**Small molecules identified in homogenized human fecal reference material by positive-mode LC-MS/MS**

These are research-grade reference materials made from homogenized human stool from vegan and omnivore donors, each prepared as a freeze-dried powder and as an aqueous suspension. The material was analyzed by untargeted liquid chromatography–tandem mass spectrometry in positive ion mode on a Q-TOF instrument. Compounds were named by matching their fragment spectra to reference libraries.

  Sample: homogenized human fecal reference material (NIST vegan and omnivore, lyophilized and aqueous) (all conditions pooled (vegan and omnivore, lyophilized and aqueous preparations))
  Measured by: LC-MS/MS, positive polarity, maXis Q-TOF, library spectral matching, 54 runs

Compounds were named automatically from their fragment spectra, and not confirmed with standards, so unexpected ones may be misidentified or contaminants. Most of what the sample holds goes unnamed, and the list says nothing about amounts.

molecule	runs identified in
12-Ketolithocholic acid	54/54
Piperine	54/54
Tryptophan	54/54
Tetrahydroharman-3-carboxylic acid	52/54
Piperolein B	43/54
Lithocholic acid	35/54
Tyrosine	31/54
Piperylin	27/54
Piperanine	24/54
Riboflavin	20/54
Lumichrome	18/54
Glutamic acid	11/54
Phenylalanine	9/54
Oxindole-3-acetic acid	5/54
6-Gingerol	4/54

Several black pepper alkaloids (piperine, piperolein B, piperylin, piperanine) and ginger's 6-gingerol appear, reflecting dietary spices that pass through the gut. Lithocholic acid and 12-ketolithocholic acid are secondary bile acids formed when gut bacteria modify primary bile acids, and lumichrome is a breakdown product of riboflavin. Library matching can confuse closely related isomers, so individual bile acid and alkaloid names are best read as class-level identifications. The 54 runs are repeated analyses of four homogenized materials, so run counts reflect repeat measurements rather than separate individuals.